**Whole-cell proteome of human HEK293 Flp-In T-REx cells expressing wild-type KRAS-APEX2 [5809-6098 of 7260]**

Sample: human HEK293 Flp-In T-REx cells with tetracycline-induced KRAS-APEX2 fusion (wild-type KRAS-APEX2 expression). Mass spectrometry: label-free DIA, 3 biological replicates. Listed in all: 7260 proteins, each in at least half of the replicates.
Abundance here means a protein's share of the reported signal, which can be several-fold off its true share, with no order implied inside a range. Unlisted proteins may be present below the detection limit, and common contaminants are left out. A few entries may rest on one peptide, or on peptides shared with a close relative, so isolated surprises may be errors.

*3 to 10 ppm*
  ABCA3 – Phospholipid-transporting ATPase ABCA3 [Q99758]
  ABCB8 – Mitochondrial potassium channel ATP-binding subunit [Q9NUT2]
  ACAD8 – Isobutyryl-CoA dehydrogenase, mitochondrial [Q9UKU7]
  ACD – Adrenocortical dysplasia protein homolog [Q96AP0]
  ADIPOR1 – Adiponectin receptor protein 1 [Q96A54]
  AFTPH – Aftiphilin [Q6ULP2]
  AGA – N(4)-(beta-N-acetylglucosaminyl)-L-asparaginase [P20933]
  AGGF1 – Angiogenic factor with G patch and FHA domains 1 [Q8N302]
  AHNAK2 – Protein AHNAK2 [Q8IVF2]
  ALAD – Delta-aminolevulinic acid dehydratase [P13716]
  ARHGAP10 – Rho GTPase-activating protein 10 [A1A4S6]
  ARL15 – ADP-ribosylation factor-like protein 15 [Q9NXU5]
  ARNT – Aryl hydrocarbon receptor nuclear translocator [P27540]
  ARRB1 – Beta-arrestin-1 [P49407]
  ARRDC1 – Arrestin domain-containing protein 1 [Q8N5I2]
  ATAD5 – ATPase family AAA domain-containing protein 5 [Q96QE3]
  ATF7 – Cyclic AMP-dependent transcription factor ATF-7 [P17544]
  ATG13 – Autophagy-related protein 13 [O75143]
  ATL1 – Atlastin-1 [Q8WXF7]
  ATP7B – Copper-transporting ATPase 2 [P35670]
  AVL9 – Late secretory pathway protein AVL9 homolog [Q8NBF6]
  B4GALT1 – Beta-1,4-galactosyltransferase 1 [P15291]
  BACH1 – Transcription regulator protein BACH1 [O14867]
  BANP – Protein BANP [Q8N9N5]
  BBS2 – BBSome complex member BBS2 [Q9BXC9]
  BBS7 – BBSome complex member BBS7 [Q8IWZ6]
  BCORL1 – BCL-6 corepressor-like protein 1 [Q5H9F3]
  BLOC1S2 – Biogenesis of lysosome-related organelles complex 1 subunit 2 [Q6QNY1]
  BLTP3A – Bridge-like lipid transfer protein family member 3A [Q6BDS2]
  BMP2K – BMP-2-inducible protein kinase [Q9NSY1]
  BTBD2 – BTB/POZ domain-containing protein 2 [Q9BX70]
  C15orf39 – Uncharacterized protein C15orf39 [Q6ZRI6]
  C8orf82 – UPF0598 protein C8orf82 [Q6P1X6]
  C9orf72 – Guanine nucleotide exchange factor C9orf72 [Q96LT7]
  CASKIN2 – Caskin-2 [Q8WXE0]
  CCDC138 – Coiled-coil domain-containing protein 138 [Q96M89]
  CCDC88A – Girdin [Q3V6T2]
  CCNDBP1 – Cyclin-D1-binding protein 1 [O95273]
  CCNYL1 – Cyclin-Y-like protein 1 [Q8N7R7]
  CCP110 – Centriolar coiled-coil protein of 110 kDa [O43303]
  CCT6B – T-complex protein 1 subunit zeta-2 [Q92526]
  CDC37L1 – Hsp90 co-chaperone Cdc37-like 1 [Q7L3B6]
  CENPP – Centromere protein P [Q6IPU0]
  CENPQ – Centromere protein Q [Q7L2Z9]
  CEP192 – Centrosomal protein of 192 kDa [Q8TEP8]
  CEP76 – Centrosomal protein of 76 kDa [Q8TAP6]
  CERS5 – Ceramide synthase 5 [Q8N5B7]
  CHCHD7 – Coiled-coil-helix-coiled-coil-helix domain-containing protein 7 [Q9BUK0]
  CIBAR1 – CBY1-interacting BAR domain-containing protein 1 [A1XBS5]
  CLN5 – Bis(monoacylglycero)phosphate synthase CLN5 [O75503]
  CLYBL – Citramalyl-CoA lyase, mitochondrial [Q8N0X4]
  CNEP1R1 – Nuclear envelope phosphatase-regulatory subunit 1 [Q8N9A8]
  CNNM4 – Metal transporter CNNM4 [Q6P4Q7]
  CPLX1 – Complexin-1 [O14810]
  CRYBG1 – Beta/gamma crystallin domain-containing protein 1 [Q9Y4K1]
  D2HGDH – D-2-hydroxyglutarate dehydrogenase, mitochondrial [Q8N465]
  DDX19B – ATP-dependent RNA helicase DDX19B [Q9UMR2]
  DGAT1 – Diacylglycerol O-acyltransferase 1 [O75907]
  DMTN – Dematin [Q08495]
  DMWD – Dystrophia myotonica WD repeat-containing protein [Q09019]
  DRAM2 – DNA damage-regulated autophagy modulator protein 2 [Q6UX65]
  EEF1AKMT4 – EEF1A lysine methyltransferase 4 [P0DPD7]
  ELF2 – ETS-related transcription factor Elf-2 [Q15723]
  ELK1 – ETS domain-containing protein Elk-1 [P19419]
  ENTR1 – Endosome-associated-trafficking regulator 1 [Q96C92]
  EPHA3/EPHA5/EPHA4 – Ephrin type-A receptor 3 [P29320]
  ERAP2 – Endoplasmic reticulum aminopeptidase 2 [Q6P179]
  ERLEC1 – Endoplasmic reticulum lectin 1 [Q96DZ1]
  FAM171A2 – Protein FAM171A2 [A8MVW0]
  FAM204A – Protein FAM204A [Q9H8W3]
  FAM234A – Protein FAM234A [Q9H0X4]
  FAM83G – Protein FAM83G [A6ND36]
  FAM83H – Protein FAM83H [Q6ZRV2]
  FAR2 – Fatty acyl-CoA reductase 2 [Q96K12]
  FARS2 – Phenylalanine--tRNA ligase, mitochondrial [O95363]
  FBXL19 – F-box/LRR-repeat protein 19 [Q6PCT2]
  FBXO28 – F-box only protein 28 [Q9NVF7]
  FBXO42 – F-box only protein 42 [Q6P3S6]
  FBXO45 – F-box/SPRY domain-containing protein 1 [P0C2W1]
  FBXO5 – F-box only protein 5 [Q9UKT4]
  FCSK – L-fucose kinase [Q8N0W3]
  FDX2 – Ferredoxin-2, mitochondrial [Q6P4F2]
  FGFR1OP2 – FGFR1 oncogene partner 2 [Q9NVK5]
  FHL2 – Four and a half LIM domains protein 2 [Q14192]
  FLCN – Folliculin [Q8NFG4]
  FOXP1 – Forkhead box protein P1 [Q9H334]
  FREM2 – FRAS1-related extracellular matrix protein 2 [Q5SZK8]
  GAB1 – GRB2-associated-binding protein 1 [Q13480]
  GIGYF1 – GRB10-interacting GYF protein 1 [O75420]
  GMEB1 – Glucocorticoid modulatory element-binding protein 1 [Q9Y692]
  GPC6 – Glypican-6 [Q9Y625]
  GPR180 – Integral membrane protein GPR180 [Q86V85]
  GRN – Progranulin [P28799]
  GUCY1B1 – Guanylate cyclase soluble subunit beta-1 [Q02153]
  GULP1 – PTB domain-containing engulfment adapter protein 1 [Q9UBP9]
  H6PD – GDH/6PGL endoplasmic bifunctional protein [O95479]
  HEATR5A – HEAT repeat-containing protein 5A [Q86XA9]
  HECTD4 – Probable E3 ubiquitin-protein ligase HECTD4 [Q9Y4D8]
  HGSNAT – Heparan-alpha-glucosaminide N-acetyltransferase [Q68CP4]
  HID1 – Protein HID1 [Q8IV36]
  HMGXB4 – HMG domain-containing protein 4 [Q9UGU5]
  HS6ST2 – Heparan-sulfate 6-O-sulfotransferase 2 [Q96MM7]
  IFITM1/IFITM3/IFITM2 – Interferon-induced transmembrane protein 1 [P13164]
  IFRD1 – Interferon-related developmental regulator 1 [O00458]
  IFT52 – Intraflagellar transport protein 52 homolog [Q9Y366]
  IFT88 – Intraflagellar transport protein 88 homolog [Q13099]
  IGFBP2 – Insulin-like growth factor-binding protein 2 [P18065]
  ILRUN – Protein ILRUN [Q9H6K1]
  INPP4A – Inositol polyphosphate-4-phosphatase type I A [Q96PE3]
  INPP5A – Inositol polyphosphate-5-phosphatase A [Q14642]
  ISL2 – Insulin gene enhancer protein ISL-2 [Q96A47]
  ITFG2 – KICSTOR complex protein ITFG2 [Q969R8]
  ITGAE – Integrin alpha-E [P38570]
  ITSN2 – Intersectin-2 [Q9NZM3]
  JAK1 – Tyrosine-protein kinase JAK1 [P23458]
  JMJD4 – 2-oxoglutarate and iron-dependent oxygenase JMJD4 [Q9H9V9]
  KCTD1 – BTB/POZ domain-containing protein KCTD1 [Q719H9]
  KDM5A – Lysine-specific demethylase 5A [P29375]
  KHNYN – Protein KHNYN [O15037]
  KIAA0930 – Uncharacterized protein KIAA0930 [Q6ICG6]
  KIAA1671 – Uncharacterized protein KIAA1671 [Q9BY89]
  KIFAP3 – Kinesin-associated protein 3 [Q92845]
  KLHL11 – Kelch-like protein 11 [Q9NVR0]
  LMBR1 – Limb region 1 protein homolog [Q8WVP7]
  LMO7 – LIM domain only protein 7 [Q8WWI1]
  LOX – Protein-lysine 6-oxidase [P28300]
  LRRC20 – Leucine-rich repeat-containing protein 20 [Q8TCA0]
  LYSMD1 – LysM and putative peptidoglycan-binding domain-containing protein 1 [Q96S90]
  MACO1 – Macoilin [Q8N5G2]
  MAGI1 – Membrane-associated guanylate kinase, WW and PDZ domain-containing protein 1 [Q96QZ7]
  MARS2 – Methionine--tRNA ligase, mitochondrial [Q96GW9]
  MET – Hepatocyte growth factor receptor [P08581]
  MFN1 – Mitofusin-1 [Q8IWA4]
  MFSD3 – Major facilitator superfamily domain-containing protein 3 [Q96ES6]
  MND1 – Meiotic nuclear division protein 1 homolog [Q9BWT6]
  MTERF4 – Transcription termination factor 4, mitochondrial [Q7Z6M4]
  MTIF3 – Translation initiation factor IF-3, mitochondrial [Q9H2K0]
  MYD88 – Myeloid differentiation primary response protein MyD88 [Q99836]
  NADK – NAD kinase [O95544]
  NADSYN1 – Glutamine-dependent NAD(+) synthetase [Q6IA69]
  NBR1 – Next to BRCA1 gene 1 protein [Q14596]
  NCEH1 – Neutral cholesterol ester hydrolase 1 [Q6PIU2]
  NCOR2 – Nuclear receptor corepressor 2 [Q9Y618]
  NDRG4 – Protein NDRG4 [Q9ULP0]
  NEK1 – Serine/threonine-protein kinase Nek1 [Q96PY6]
  NEXN – Nexilin [Q0ZGT2]
  NFRKB – Nuclear factor related to kappa-B-binding protein [Q6P4R8]
  NFXL1 – NF-X1-type zinc finger protein NFXL1 [Q6ZNB6]
  NLRX1 – NLR family member X1 [Q86UT6]
  NME6 – Nucleoside diphosphate kinase 6 [O75414]
  NR2C2 – Nuclear receptor subfamily 2 group C member 2 [P49116]
  NRBF2 – Nuclear receptor-binding factor 2 [Q96F24]
  NRP1 – Neuropilin-1 [O14786]
  NSD1 – Histone-lysine N-methyltransferase, H3 lysine-36 specific [Q96L73]
  NUP42 – Nucleoporin NUP42 [O15504]
  OSBPL6 – Oxysterol-binding protein-related protein 6 [Q9BZF3]
  OXNAD1 – Oxidoreductase NAD-binding domain-containing protein 1 [Q96HP4]
  PAAT – ATPase PAAT [Q9H8K7]
  PALM – Paralemmin-1 [O75781]
  PARP9 – Protein mono-ADP-ribosyltransferase PARP9 [Q8IXQ6]
  PATZ1 – POZ-, AT hook-, and zinc finger-containing protein 1 [Q9HBE1]
  PCGF5 – Polycomb group RING finger protein 5 [Q86SE9]
  PDE5A – cGMP-specific 3',5'-cyclic phosphodiesterase [O76074]
  PDZD8 – PDZ domain-containing protein 8 [Q8NEN9]
  PET100 – Protein PET100 homolog, mitochondrial [P0DJ07]
  PFN3 – Profilin-3 [P60673]
  PI4K2B – Phosphatidylinositol 4-kinase type 2-beta [Q8TCG2]
  PIAS1 – E3 SUMO-protein ligase PIAS1 [O75925]
  PICK1 – PRKCA-binding protein [Q9NRD5]
  PLCD3 – 1-phosphatidylinositol 4,5-bisphosphate phosphodiesterase delta-3 [Q8N3E9]
  PLCL2 – Inactive phospholipase C-like protein 2 [Q9UPR0]
  PLEKHM2 – Pleckstrin homology domain-containing family M member 2 [Q8IWE5]
  PMS2 – Mismatch repair endonuclease PMS2 [P54278]
  PODXL2 – Podocalyxin-like protein 2 [Q9NZ53]
  POLE2 – DNA polymerase epsilon subunit 2 [P56282]
  POLR2M – DNA-directed RNA polymerase II subunit GRINL1A [P0CAP2]
  PPM1E – Protein phosphatase 1E [Q8WY54]
  PPP1R11 – E3 ubiquitin-protein ligase PPP1R11 [O60927]
  PPP1R3E – Protein phosphatase 1 regulatory subunit 3E [Q9H7J1]
  PRR12 – Proline-rich protein 12 [Q9ULL5]
  PTPN14 – Tyrosine-protein phosphatase non-receptor type 14 [Q15678]
  PTPRK – Receptor-type tyrosine-protein phosphatase kappa [Q15262]
  PUSL1 – tRNA pseudouridine synthase-like 1 [Q8N0Z8]
  RAB38 – Ras-related protein Rab-38 [P57729]
  RAB6C/RAB6D – Ras-related protein Rab-6C [Q9H0N0]
  RABL2B/RABL2A – Rab-like protein 2B [Q9UNT1]
  RALGPS2 – Ras-specific guanine nucleotide-releasing factor RalGPS2 [Q86X27]
  RANGRF – Ran guanine nucleotide release factor [Q9HD47]
  RBM23 – Probable RNA-binding protein 23 [Q86U06]
  RBM47 – RNA-binding protein 47 [A0AV96]
  REEP3 – Receptor expression-enhancing protein 3 [Q6NUK4]
  RFWD3 – E3 ubiquitin-protein ligase RFWD3 [Q6PCD5]
  RMND5A – E3 ubiquitin-protein transferase RMND5A [Q9H871]
  RNF170 – E3 ubiquitin-protein ligase RNF170 [Q96K19]
  RNF187 – E3 ubiquitin-protein ligase RNF187 [Q5TA31]
  RNF31 – E3 ubiquitin-protein ligase RNF31 [Q96EP0]
  ROGDI – Protein rogdi homolog [Q9GZN7]
  RPS26P11 – Putative ribosomal protein eS26-like [Q5JNZ5]
  RRN3/RRN3P2 – RNA polymerase I-specific transcription initiation factor RRN3 [Q9NYV6]
  RUSC1 – AP-4 complex accessory subunit RUSC1 [Q9BVN2]
  RXRA – Retinoic acid receptor RXR-alpha [P19793]
  SALL1/SALL2/SALL3 – Sal-like protein 1 [Q9NSC2]
  SAP30 – Histone deacetylase complex subunit SAP30 [O75446]
  SCFD2 – Sec1 family domain-containing protein 2 [Q8WU76]
  SECISBP2 – Selenocysteine insertion sequence-binding protein 2 [Q96T21]
  SELENON – Selenoprotein N [Q9NZV5]
  SELENOS – Selenoprotein S [Q9BQE4]
  SEPTIN10 – Septin-10 [Q9P0V9]
  SESN3/SESN1 – Sestrin-3 [P58005]
  SETMAR – Histone-lysine N-methyltransferase SETMAR [Q53H47]
  SGPP1 – Sphingosine-1-phosphate phosphatase 1 [Q9BX95]
  SGSM2 – Small G protein signaling modulator 2 [O43147]
  SH3BP4 – SH3 domain-binding protein 4 [Q9P0V3]
  SH3KBP1 – SH3 domain-containing kinase-binding protein 1 [Q96B97]
  SINHCAF – SIN3-HDAC complex-associated factor [Q9NP50]
  SLC25A30 – Kidney mitochondrial carrier protein 1 [Q5SVS4]
  SLC25A32 – Solute carrier family 25 member 32 [Q9H2D1]
  SLC30A6 – Zinc transporter 6 [Q6NXT4]
  SLC37A3 – Sugar phosphate exchanger 3 [Q8NCC5]
  SLC39A11 – Zinc transporter ZIP11 [Q8N1S5]
  SLC44A2 – Choline transporter-like protein 2 [Q8IWA5]
  SLC49A4 – Solute carrier family 49 member 4 [Q96SL1]
  SLC5A6 – Sodium-dependent multivitamin transporter [Q9Y289]
  SLC9A7 – Sodium/hydrogen exchanger 7 [Q96T83]
  SLCO4A1 – Solute carrier organic anion transporter family member 4A1 [Q96BD0]
  SMOC1 – SPARC-related modular calcium-binding protein 1 [Q9H4F8]
  SMYD3 – Histone-lysine N-methyltransferase SMYD3 [Q9H7B4]
  SNCG/SNCB – Gamma-synuclein [O76070]
  SNX11 – Sorting nexin-11 [Q9Y5W9]
  SOWAHC – Ankyrin repeat domain-containing protein SOWAHC [Q53LP3]
  SRSF12 – Serine/arginine-rich splicing factor 12 [Q8WXF0]
  STAMBPL1 – AMSH-like protease [Q96FJ0]
  STBD1 – Starch-binding domain-containing protein 1 [O95210]
  STK11IP – Serine/threonine-protein kinase 11-interacting protein [Q8N1F8]
  STK25 – Serine/threonine-protein kinase 25 [O00506]
  STMN3 – Stathmin-3 [Q9NZ72]
  STON1 – Stonin-1 [Q9Y6Q2]
  STX2 – Syntaxin-2 [P32856]
  STX3 – Syntaxin-3 [Q13277]
  SUV39H2 – Histone-lysine N-methyltransferase SUV39H2 [Q9H5I1]
  SYNRG – Synergin gamma [Q9UMZ2]
  TADA3 – Transcriptional adapter 3 [O75528]
  TANGO6 – Transport and Golgi organization protein 6 homolog [Q9C0B7]
  TANK – TRAF family member-associated NF-kappa-B activator [Q92844]
  TBC1D2B – TBC1 domain family member 2B [Q9UPU7]
  TBCEL – Tubulin-specific chaperone cofactor E-like protein [Q5QJ74]
  TDRD7 – Tudor domain-containing protein 7 [Q8NHU6]
  TEFM – Transcription elongation factor, mitochondrial [Q96QE5]
  TGS1 – Trimethylguanosine synthase [Q96RS0]
  TIMP1 – Metalloproteinase inhibitor 1 [P01033]
  TM7SF3 – Transmembrane 7 superfamily member 3 [Q9NS93]
  TMBIM6 – Bax inhibitor 1 [P55061]
  TMEM161A – Transmembrane protein 161A [Q9NX61]
  TMEM245 – Transmembrane protein 245 [Q9H330]
  TMEM35B – Transmembrane protein 35B [Q8NCS4]
  TMEM50A – Transmembrane protein 50A [O95807]
  TMEM63A – Mechanosensitive cation channel TMEM63A [O94886]
  TOP3A – DNA topoisomerase 3-alpha [Q13472]
  TP53I11 – Tumor protein p53-inducible protein 11 [O14683]
  TRPS1 – Zinc finger transcription factor Trps1 [Q9UHF7]
  TUBE1 – Tubulin epsilon chain [Q9UJT0]
  TUBGCP5 – Gamma-tubulin complex component 5 [Q96RT8]
  TUFT1 – Tuftelin [Q9NNX1]
  TXNDC15 – Thioredoxin domain-containing protein 15 [Q96J42]
  TXNL4B – Thioredoxin-like protein 4B [Q9NX01]
  UBXN8 – UBX domain-containing protein 8 [O00124]
  UHRF2 – E3 ubiquitin-protein ligase UHRF2 [Q96PU4]
  UQCC4 – Ubiquinol-cytochrome c reductase complex assembly factor 4 [Q4G0I0]
  URGCP – Up-regulator of cell proliferation [Q8TCY9]
  USP34 – Ubiquitin carboxyl-terminal hydrolase 34 [Q70CQ2]
  VAV2 – Guanine nucleotide exchange factor VAV2 [P52735]
  VGLL4 – Transcription cofactor vestigial-like protein 4 [Q14135]
  VIPAS39 – Spermatogenesis-defective protein 39 homolog [Q9H9C1]
  VPS11 – Vacuolar protein sorting-associated protein 11 homolog [Q9H270]
  WDR24 – GATOR2 complex protein WDR24 [Q96S15]
  WDR59 – GATOR2 complex protein WDR59 [Q6PJI9]
  WDR89 – WD repeat-containing protein 89 [Q96FK6]
  WDSUB1 – WD repeat, SAM and U-box domain-containing protein 1 [Q8N9V3]
  WNT5A/WNT5B – Protein Wnt-5a [P41221]
  WWOX – WW domain-containing oxidoreductase [Q9NZC7]
  ZC3H7A – Zinc finger CCCH domain-containing protein 7A [Q8IWR0]
  ZCCHC10 – Zinc finger CCHC domain-containing protein 10 [Q8TBK6]
  ZCCHC4 – rRNA N(6)-adenosine-methyltransferase ZCCHC4 [Q9H5U6]
  ZHX2 – Zinc fingers and homeoboxes protein 2 [Q9Y6X8]
  ZNF143 – Zinc finger protein 143 [P52747]
  ZNF16/ZNF18/ZNF24/… – Zinc finger protein 16 [P17020]
  ZNF385A – Zinc finger protein 385A [Q96PM9]
  ZNF503 – Zinc finger protein 503 [Q96F45]
  ZNF629 – Zinc finger protein 629 [Q9UEG4]
  ZNF85/ZNF91/ZNF208/… – Zinc finger protein 85 [Q03923]